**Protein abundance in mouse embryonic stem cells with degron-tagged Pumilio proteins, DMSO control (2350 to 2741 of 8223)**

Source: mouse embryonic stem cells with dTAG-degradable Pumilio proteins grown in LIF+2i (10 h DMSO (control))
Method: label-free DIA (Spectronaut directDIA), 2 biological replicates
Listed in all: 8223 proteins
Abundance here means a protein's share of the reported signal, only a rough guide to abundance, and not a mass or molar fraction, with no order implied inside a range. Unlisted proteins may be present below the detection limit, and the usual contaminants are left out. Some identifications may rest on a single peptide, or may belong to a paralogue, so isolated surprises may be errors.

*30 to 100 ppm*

| Gene | Protein |
| --- | --- |
| Aars2 | Alanine--tRNA ligase, mitochondrial |
| Abcg2 | Broad substrate specificity ATP-binding cassette transporter ABCG2 |
| Acadsb | Short/branched chain specific acyl-CoA dehydrogenase, mitochondrial |
| Acadvl | Very long-chain specific acyl-CoA dehydrogenase, mitochondrial |
| Actr1a | Alpha-centractin |
| Adat2 | tRNA-specific adenosine deaminase 2 |
| Add3 | Gamma-adducin |
| Adissp | Adipose-secreted signaling protein |
| Agpat2 | 1-acyl-sn-glycerol-3-phosphate acyltransferase beta |
| Agrn | Agrin |
| Akr1e2 | 1,5-anhydro-D-fructose reductase |
| Anapc4 | Anaphase-promoting complex subunit 4 |
| Anapc5 | Anaphase-promoting complex subunit 5 |
| Anxa4 | Annexin A4 |
| Apoe | Apolipoprotein E |
| Appl1 | DCC-interacting protein 13-alpha |
| Arl1 | ADP-ribosylation factor-like protein 1 |
| Arl2 | ADP-ribosylation factor-like protein 2 |
| Arl6ip1 | ADP-ribosylation factor-like protein 6-interacting protein 1 |
| Atf7ip | Activating transcription factor 7-interacting protein 1 |
| Atl2 | Atlastin-2 |
| Atp2b1 | Plasma membrane calcium-transporting ATPase 1 |
| Atp5mc1 | ATP synthase F(0) complex subunit C1, mitochondrial |
| Atp6v0a1 | V-type proton ATPase 116 kDa subunit a 1 |
| Atp6v1d | V-type proton ATPase subunit D |
| Atxn2 | Ataxin-2 |
| Aurkc | Aurora kinase C |
| Aven | Cell death regulator Aven |
| Bacc1 | BPTF-associated chromatin complex component 1 |
| Bag4 | BAG family molecular chaperone regulator 4 |
| Bcam | Basal cell adhesion molecule |
| Bicral | BRD4-interacting chromatin-remodeling complex-associated protein-like |
| Bnip1 | Vesicle transport protein SEC20 |
| Bpnt2 | Golgi-resident adenosine 3',5'-bisphosphate 3'-phosphatase |
| Bri3bp | BRI3-binding protein |
| Brwd1 | Bromodomain and WD repeat-containing protein 1 |
| Bud23 | 18S rRNA (guanine-N(7))-methyltransferase |
| Capn1 | Calpain-1 catalytic subunit |
| Capns1 | Calpain small subunit 1 |
| Carm1 | Histone-arginine methyltransferase CARM1 |
| Casp3 | Caspase-3 |
| Cbr4 | 3-oxoacyl-[acyl-carrier-protein] reductase |
| Ccdc47 | PAT complex subunit CCDC47 |
| Ccdc6 | Coiled-coil domain-containing protein 6 |
| Ccna2 | Cyclin-A2 |
| Cd81 | CD81 antigen |
| Cdc40 | Pre-mRNA-processing factor 17 |
| Cdkal1 | Threonylcarbamoyladenosine tRNA methylthiotransferase |
| Chaf1a | Chromatin assembly factor 1 subunit A |
| Chmp1a | Charged multivesicular body protein 1a |
| Chmp2a | Charged multivesicular body protein 2a |
| Chmp4c | Charged multivesicular body protein 4c |
| Chordc1 | Cysteine and histidine-rich domain-containing protein 1 |
| Clp1 | Polyribonucleotide 5'-hydroxyl-kinase Clp1 |
| Cmss1 | Protein CMSS1 |
| Cnpy3 | Protein canopy homolog 3 |
| Cnpy4 | Protein canopy homolog 4 |
| Coasy | Bifunctional coenzyme A synthase |
| Comt | Catechol O-methyltransferase |
| Cope | Coatomer subunit epsilon |
| Cpox | Oxygen-dependent coproporphyrinogen-III oxidase, mitochondrial |
| Cpt1a | Carnitine O-palmitoyltransferase 1, liver isoform |
| Cripto | Teratocarcinoma-derived growth factor |
| Crk | Adapter molecule crk |
| Crlf3 | Cytokine receptor-like factor 3 |
| Csnk1e | Casein kinase I isoform epsilon |
| Csnk2a2 | Casein kinase II subunit alpha' |
| Csrp1 | Cysteine and glycine-rich protein 1 |
| Ctc1 | CST complex subunit CTC1 |
| Ctcf | Transcriptional repressor CTCF |
| Ctps2 | CTP synthase 2 |
| Ctsl | Procathepsin L |
| Ctu2 | Cytoplasmic tRNA 2-thiolation protein 2 |
| Cul1 | Cullin-1 |
| Cwf19l1 | CWF19-like protein 1 |
| Czib | CXXC motif containing zinc binding protein |
| Daam1 | Disheveled-associated activator of morphogenesis 1 |
| Dap3 | Small ribosomal subunit protein mS29 |
| Dars2 | Aspartate--tRNA ligase, mitochondrial |
| Dbnl | Drebrin-like protein |
| Dbt | Lipoamide acyltransferase component of branched-chain alpha-keto acid dehydrogenase complex, mitochondrial |
| Ddx41 | Probable ATP-dependent RNA helicase DDX41 |
| Ddx52 | Probable ATP-dependent RNA helicase DDX52 |
| Decr2 | Peroxisomal 2,4-dienoyl-CoA reductase [(3E)-enoyl-CoA-producing] |
| Dhrs4 | Dehydrogenase/reductase SDR family member 4 |
| Dnajb1 | DnaJ homolog subfamily B member 1 |
| Dnajc24 | DnaJ homolog subfamily C member 24 |
| Dnm2 | Dynamin-2 |
| Dnmt3c | DNA (cytosine-5)-methyltransferase 3C |
| Dpm3 | Dolichol-phosphate mannosyltransferase subunit 3 |
| Dppa4 | Developmental pluripotency-associated protein 4 |
| Dst | Dystonin |
| Dus2 | tRNA-dihydrouridine(20) synthase [NAD(P)+]-like |
| Dvl2 | Segment polarity protein dishevelled homolog DVL-2 |
| Dync1i2 | Cytoplasmic dynein 1 intermediate chain 2 |
| Edc3 | Enhancer of mRNA-decapping protein 3 |
| Ehmt1 | Histone-lysine N-methyltransferase EHMT1 |
| Eif1ad | Probable RNA-binding protein EIF1AD |
| Eif2b1 | Translation initiation factor eIF2B subunit alpha |
| Eif4e2 | Eukaryotic translation initiation factor 4E type 2 |
| Elavl2 | ELAV-like protein 2 |
| Emc6 | ER membrane protein complex subunit 6 |
| Emc7 | Endoplasmic reticulum membrane protein complex subunit 7 |
| Epha4 | Ephrin type-A receptor 4 |
| Ephb3 | Ephrin type-B receptor 3 |
| Ero1a | ERO1-like protein alpha |
| Fam136a | Protein FAM136A |
| Fanci | Fanconi anemia group I protein homolog |
| Fblim1 | Filamin-binding LIM protein 1 |
| Fbp2 | Fructose-1,6-bisphosphatase isozyme 2 |
| Fbxo22 | F-box only protein 22 |
| Fbxo30 | F-box only protein 30 |
| Fdxr | NADPH:adrenodoxin oxidoreductase, mitochondrial |
| Fnta | Protein farnesyltransferase/geranylgeranyltransferase type-1 subunit alpha |
| Fpgs | Folylpolyglutamate synthase, mitochondrial |
| Gabpa | GA-binding protein alpha chain |
| Gak | Cyclin-G-associated kinase |
| Gatd1 | Glutamine amidotransferase-like class 1 domain-containing protein 1 |
| Gfpt2 | Glutamine--fructose-6-phosphate aminotransferase [isomerizing] 2 |
| Git1 | ARF GTPase-activating protein GIT1 |
| Glrx5 | Glutaredoxin-related protein 5, mitochondrial |
| Gmppa | Mannose-1-phosphate guanylyltransferase regulatory subunit alpha |
| Gnl1 | Guanine nucleotide-binding protein-like 1 |
| Gorasp2 | Golgi reassembly-stacking protein 2 |
| Gpc4 | Glypican-4 |
| Gpt2 | Alanine aminotransferase 2 |
| Grk2 | Beta-adrenergic receptor kinase 1 |
| Grpel2 | GrpE protein homolog 2, mitochondrial |
| Gstm7 | Glutathione S-transferase Mu 7 |
| Gtf2i | General transcription factor II-I |
| H2ax | Histone H2AX |
| Hccs | Holocytochrome c-type synthase |
| Hddc2 | 5'-deoxynucleotidase HDDC2 |
| Hdhd2 | Haloacid dehalogenase-like hydrolase domain-containing protein 2 |
| Hectd1 | E3 ubiquitin-protein ligase HECTD1 |
| Hirip3 | HIRA-interacting protein 3 |
| Hmbs | Porphobilinogen deaminase |
| Hmces | Abasic site processing protein HMCES |
| Hmgcl | Hydroxymethylglutaryl-CoA lyase, mitochondrial |
| Homer1 | Homer protein homolog 1 |
| Htra2 | Serine protease HTRA2, mitochondrial |
| Ilkap | Integrin-linked kinase-associated serine/threonine phosphatase 2C |
| Ints10 | Integrator complex subunit 10 |
| Ints4 | Integrator complex subunit 4 |
| Ints5 | Integrator complex subunit 5 |
| Ints6 | Integrator complex subunit 6 |
| Irf2bp2 | Interferon regulatory factor 2-binding protein 2 |
| Isca2 | Iron-sulfur cluster assembly 2 homolog, mitochondrial |
| Ist1 | IST1 homolog |
| Ivd | Isovaleryl-CoA dehydrogenase, mitochondrial |
| Jam2 | Junctional adhesion molecule B |
| Jmjd6 | Bifunctional arginine demethylase and lysyl-hydroxylase JMJD6 |
| Kdm5c | Lysine-specific demethylase 5C |
| Khdc3 | KH domain-containing protein 3 |
| Klf2 | Krueppel-like factor 2 |
| Klhdc4 | Kelch domain-containing protein 4 |
| Kntc1 | Kinetochore-associated protein 1 |
| Lama5 | Laminin subunit alpha-5 |
| Lamb2 | Laminin subunit beta-2 |
| Larp4b | La-related protein 4B |
| Lcp1 | Plastin-2 |
| Lims1 | LIM and senescent cell antigen-like-containing domain protein 1 |
| Llgl1 | Lethal(2) giant larvae protein homolog 1 |
| Lxn | Latexin |
| Map7 | Ensconsin |
| Mark2 | Serine/threonine-protein kinase MARK2 |
| Max | Protein max |
| Med13l | Mediator of RNA polymerase II transcription subunit 13-like |
| Med17 | Mediator of RNA polymerase II transcription subunit 17 |
| Melk | Maternal embryonic leucine zipper kinase |
| Metap2 | Methionine aminopeptidase 2 |
| Mettl1 | tRNA (guanine-N(7)-)-methyltransferase |
| Mettl16 | RNA N(6)-adenosine-methyltransferase METTL16 |
| Mfn1 | Mitofusin-1 |
| Mfsd10 | Major facilitator superfamily domain-containing protein 10 |
| Mga | MAX gene-associated protein |
| Micos13 | MICOS complex subunit MIC13 |
| Minpp1 | Multiple inositol polyphosphate phosphatase 1 |
| Mob1a | MOB kinase activator 1A |
| Mogs | Mannosyl-oligosaccharide glucosidase |
| Mphosph10 | U3 small nucleolar ribonucleoprotein protein MPP10 |
| Mreg | Melanoregulin |
| Mrpl13 | Large ribosomal subunit protein uL13m |
| Mrpl2 | Large ribosomal subunit protein uL2m |
| Mrpl24 | Large ribosomal subunit protein uL24m |
| Mrpl28 | Large ribosomal subunit protein bL28m |
| Mrpl32 | Large ribosomal subunit protein bL32m |
| Mrpl39 | Large ribosomal subunit protein mL39 |
| Mrpl40 | Large ribosomal subunit protein mL40 |
| Mrpl41 | Large ribosomal subunit protein mL41 |
| Mrpl44 | Large ribosomal subunit protein mL44 |
| Mrpl46 | Large ribosomal subunit protein mL46 |
| Mrps2 | Small ribosomal subunit protein uS2m |
| Mrps27 | Small ribosomal subunit protein mS27 |
| Mtif2 | Translation initiation factor IF-2, mitochondrial |
| Mvd | Diphosphomevalonate decarboxylase |
| Myo1e | Unconventional myosin-Ie |
| Naa10 | N-alpha-acetyltransferase 10 |
| Naa20 | N-alpha-acetyltransferase 20 |
| Napg | Gamma-soluble NSF attachment protein |
| Ncbp3 | Nuclear cap-binding protein subunit 3 |
| Ndufab1 | Acyl carrier protein, mitochondrial |
| Ndufb6 | NADH dehydrogenase [ubiquinone] 1 beta subcomplex subunit 6 |
| Ndufs6 | NADH dehydrogenase [ubiquinone] iron-sulfur protein 6, mitochondrial |
| Ndufs8 | NADH dehydrogenase [ubiquinone] iron-sulfur protein 8, mitochondrial |
| Niban2 | Protein Niban 2 |
| Nid2 | Nidogen-2 |
| Nipal4 | Magnesium transporter NIPA4 |
| Nipbl | Nipped-B-like protein |
| Nipsnap3b | Protein NipSnap homolog 3B |
| Nol8 | Nucleolar protein 8 |
| Nsd1 | Histone-lysine N-methyltransferase, H3 lysine-36 specific |
| Nsmce3 | Non-structural maintenance of chromosomes element 3 homolog |
| Nucks1 | Nuclear ubiquitous casein and cyclin-dependent kinase substrate 1 |
| Nudt3 | Diphosphoinositol polyphosphate phosphohydrolase 1 |
| Ociad1 | OCIA domain-containing protein 1 |
| Orc2 | Origin recognition complex subunit 2 |
| Orc4 | Origin recognition complex subunit 4 |
| Orc6 | Origin recognition complex subunit 6 |
| Osbpl9 | Oxysterol-binding protein-related protein 9 |
| Ostc | Oligosaccharyltransferase complex subunit OSTC |
| Oxa1l | Mitochondrial inner membrane protein OXA1L |
| Oxct1 | Succinyl-CoA:3-ketoacid coenzyme A transferase 1, mitochondrial |
| Paip1 | Polyadenylate-binding protein-interacting protein 1 |
| Paox | Peroxisomal N(1)-acetyl-spermine/spermidine oxidase |
| Parn | Poly(A)-specific ribonuclease PARN |
| Parp2 | Poly [ADP-ribose] polymerase 2 |
| Pawr | PRKC apoptosis WT1 regulator protein |
| Pbk | Lymphokine-activated killer T-cell-originated protein kinase |
| Pcgf6 | Polycomb group RING finger protein 6 |
| Pdcd6ip | Programmed cell death 6-interacting protein |
| Pdcl | Phosducin-like protein |
| Pdk3 | [Pyruvate dehydrogenase (acetyl-transferring)] kinase isozyme 3, mitochondrial |
| Pdxp | Chronophin |
| Phip | PH-interacting protein |
| Pias2 | E3 SUMO-protein ligase PIAS2 |
| Pin4 | Peptidyl-prolyl cis-trans isomerase NIMA-interacting 4 |
| Pip4p1 | Type 1 phosphatidylinositol 4,5-bisphosphate 4-phosphatase |
| Pitrm1 | Presequence protease, mitochondrial |
| Plbd2 | Putative phospholipase B-like 2 |
| Plcd1 | 1-phosphatidylinositol 4,5-bisphosphate phosphodiesterase delta-1 |
| Plekhf1 | Pleckstrin homology domain-containing family F member 1 |
| Plekhg5 | Pleckstrin homology domain-containing family G member 5 |
| Pls3 | Plastin-3 |
| Pmf1 | Polyamine-modulated factor 1 |
| Poglut1 | Protein O-glucosyltransferase 1 |
| Polr1e | DNA-directed RNA polymerase I subunit RPA49 |
| Polr1h | DNA-directed RNA polymerase I subunit RPA12 |
| Ppa2 | Inorganic pyrophosphatase 2, mitochondrial |
| Ppil4 | Peptidyl-prolyl cis-trans isomerase-like 4 |
| Ppme1 | Protein phosphatase methylesterase 1 |
| Ppp1r8 | Nuclear inhibitor of protein phosphatase 1 |
| Ppp3cb | Serine/threonine-protein phosphatase 2B catalytic subunit beta isoform |
| Ppp4c | Serine/threonine-protein phosphatase 4 catalytic subunit |
| Prim1 | DNA primase small subunit |
| Prkci | Protein kinase C iota type |
| Psmg2 | Proteasome assembly chaperone 2 |
| Ptgfrn | Prostaglandin F2 receptor negative regulator |
| Pum1 | Pumilio homolog 1 |
| Pus1 | Pseudouridylate synthase 1 homolog |
| Pycr1 | Pyrroline-5-carboxylate reductase 1, mitochondrial |
| Rab21 | Ras-related protein Rab-21 |
| Rab4a | Ras-related protein Rab-4A |
| Rabac1 | Prenylated Rab acceptor protein 1 |
| Rad50 | DNA repair protein RAD50 |
| Rbbp9 | Serine hydrolase RBBP9 |
| Rbm12 | RNA-binding protein 12 |
| Rbm22 | Pre-mRNA-splicing factor RBM22 |
| Rbm34 | RNA-binding protein 34 |
| Rcn1 | Reticulocalbin-1 |
| Rdh11 | Retinol dehydrogenase 11 |
| Rer1 | Protein RER1 |
| Rex1bd | Required for excision 1-B domain-containing protein |
| Riok3 | Serine/threonine-protein kinase RIO3 |
| Rnaseh2a | Ribonuclease H2 subunit A |
| Rnf10 | E3 ubiquitin-protein ligase RNF10 |
| Rnf114 | E3 ubiquitin-protein ligase RNF114 |
| Rnf126 | E3 ubiquitin-protein ligase RNF126 |
| Rpp25 | Ribonuclease P protein subunit p25 |
| Rprd2 | Regulation of nuclear pre-mRNA domain-containing protein 2 |
| Rps6ka1 | Ribosomal protein S6 kinase alpha-1 |
| Rsl24d1 | Probable ribosome biogenesis protein RLP24 |
| Rsrc2 | Arginine/serine-rich coiled-coil protein 2 |
| Rtn3 | Reticulon-3 |
| S100a11 | Protein S100-A11 |
| Sall1 | Sal-like protein 1 |
| Sap30 | Histone deacetylase complex subunit SAP30 |
| Scamp4 | Secretory carrier-associated membrane protein 4 |
| Sec61g | Protein transport protein Sec61 subunit gamma |
| Selenoh | Selenoprotein H |
| Serpinh1 | Serpin H1 |
| Setd3 | Actin-histidine N-methyltransferase |
| Sf3b4 | Splicing factor 3B subunit 4 |
| Shcbp1 | SHC SH2 domain-binding protein 1 |
| Slc12a7 | Solute carrier family 12 member 7 |
| Slc16a1 | Monocarboxylate transporter 1 |
| Slc25a15 | Mitochondrial ornithine transporter 1 |
| Slc35f2 | Solute carrier family 35 member F2 |
| Slc44a1 | Choline transporter-like protein 1 |
| Slc7a1 | High affinity cationic amino acid transporter 1 |
| Slirp | SRA stem-loop-interacting RNA-binding protein, mitochondrial |
| Smad2 | Mothers against decapentaplegic homolog 2 |
| Smarcd2 | SWI/SNF-related matrix-associated actin-dependent regulator of chromatin subfamily D member 2 |
| Smc5 | Structural maintenance of chromosomes protein 5 |
| Snrnp27 | U4/U6.U5 small nuclear ribonucleoprotein 27 kDa protein |
| Snrpf | Small nuclear ribonucleoprotein F |
| Snx27 | Sorting nexin-27 |
| Sord | Sorbitol dehydrogenase |
| Sparc | SPARC |
| Spcs1 | Signal peptidase complex subunit 1 |
| Spcs3 | Signal peptidase complex subunit 3 |
| Spint1 | Kunitz-type protease inhibitor 1 |
| Sptlc1 | Serine palmitoyltransferase 1 |
| Srbd1 | S1 RNA-binding domain-containing protein 1 |
| Ssr4 | Translocon-associated protein subunit delta |
| Stag1 | Cohesin subunit SA-1 |
| Strn4 | Striatin-4 |
| Stxbp2 | Syntaxin-binding protein 2 |
| Suds3 | Sin3 histone deacetylase corepressor complex component SDS3 |
| Sugp1 | SURP and G-patch domain-containing protein 1 |
| Supv3l1 | ATP-dependent RNA helicase SUPV3L1, mitochondrial |
| Swap70 | Switch-associated protein 70 |
| Taf6 | Transcription initiation factor TFIID subunit 6 |
| Taf9 | Transcription initiation factor TFIID subunit 9 |
| Taf9b | Transcription initiation factor TFIID subunit 9B |
| Tefm | Transcription elongation factor, mitochondrial |
| Tfcp2l1 | Transcription factor CP2-like protein 1 |
| Thumpd1 | THUMP domain-containing protein 1 |
| Thumpd3 | tRNA (guanine(6)-N(2))-methyltransferase THUMP3 |
| Ticrr | Treslin |
| Timm23 | Mitochondrial import inner membrane translocase subunit Tim23 |
| Timm8a1 | Mitochondrial import inner membrane translocase subunit Tim8 A |
| Timm9 | Mitochondrial import inner membrane translocase subunit Tim9 |
| Tiprl | TIP41-like protein |
| Tle3 | Transducin-like enhancer protein 3 |
| Tma7 | Translation machinery-associated protein 7 |
| Tmem14c | Transmembrane protein 14C |
| Tmem41b | Transmembrane protein 41B |
| Tmod3 | Tropomodulin-3 |
| Tmx2 | Thioredoxin-related transmembrane protein 2 |
| Tom1 | Target of Myb1 membrane trafficking protein |
| Tox4 | TOX high mobility group box family member 4 |
| Tpmt | Thiopurine S-methyltransferase |
| Trappc5 | Trafficking protein particle complex subunit 5 |
| Trim27 | Zinc finger protein RFP |
| Trip10 | Cdc42-interacting protein 4 |
| Trmt5 | tRNA (guanine(37)-N(1))-methyltransferase |
| Trmt61a | tRNA (adenine(58)-N(1))-methyltransferase catalytic subunit TRMT61A |
| Trnt1 | CCA tRNA nucleotidyltransferase 1, mitochondrial |
| Tsg101 | Tumor susceptibility gene 101 protein |
| Ttc1 | Tetratricopeptide repeat protein 1 |
| Ttc39b | Tetratricopeptide repeat protein 39B |
| Tut7 | Terminal uridylyltransferase 7 |
| Txlng | Gamma-taxilin |
| Ubac2 | Ubiquitin-associated domain-containing protein 2 |
| Ube2o | (E3-independent) E2 ubiquitin-conjugating enzyme UBE2O |
| Ube2r2 | Ubiquitin-conjugating enzyme E2 R2 |
| Ublcp1 | Ubiquitin-like domain-containing CTD phosphatase 1 |
| Ubr7 | Putative E3 ubiquitin-protein ligase UBR7 |
| Urb1 | Nucleolar pre-ribosomal-associated protein 1 |
| Usp8 | Ubiquitin carboxyl-terminal hydrolase 8 |
| Utp11 | Probable U3 small nucleolar RNA-associated protein 11 |
| Utp14a | U3 small nucleolar RNA-associated protein 14 homolog A |
| Vkorc1l1 | Vitamin K epoxide reductase complex subunit 1-like protein 1 |
| Vps26b | Vacuolar protein sorting-associated protein 26B |
| Vps52 | Vacuolar protein sorting-associated protein 52 homolog |
| Wapl | Wings apart-like protein homolog |
| Washc3 | WASH complex subunit 3 |
| Wbp2 | WW domain-binding protein 2 |
| Wdr6 | tRNA (34-2'-O)-methyltransferase regulator WDR6 |
| Wdr70 | WD repeat-containing protein 70 |
| Wiz | Protein Wiz |
| Wwc2 | Protein WWC2 |
| Wwp1 | NEDD4-like E3 ubiquitin-protein ligase WWP1 |
| Xlr3b | X-linked lymphocyte-regulated protein 3B |
| Yars2 | Tyrosine--tRNA ligase, mitochondrial |
| Yif1b | Protein YIF1B |
| Yrdc | Threonylcarbamoyl-AMP synthase |
| Ythdc1 | YTH domain-containing protein 1 |
| Ythdf1 | YTH domain-containing family protein 1 |
| Zc3h13 | Zinc finger CCCH domain-containing protein 13 |
| Zc3h14 | Zinc finger CCCH domain-containing protein 14 |
| Zc3h18 | Zinc finger CCCH domain-containing protein 18 |
| Zfpl1 | Zinc finger protein-like 1 |
| Znf106 | Zinc finger protein 106 |
| Znf568 | Zinc finger protein 568 |
| Znf593 | Zinc finger protein 593 |
| Zng1 | Zinc-regulated GTPase metalloprotein activator 1 |
| Zpr1 | Zinc finger protein ZPR1 |
| Zranb2 | Zinc finger Ran-binding domain-containing protein 2 |
| Zwilch | Protein zwilch homolog |
| Zwint | Outer kinetochore KNL1 complex subunit ZWINT |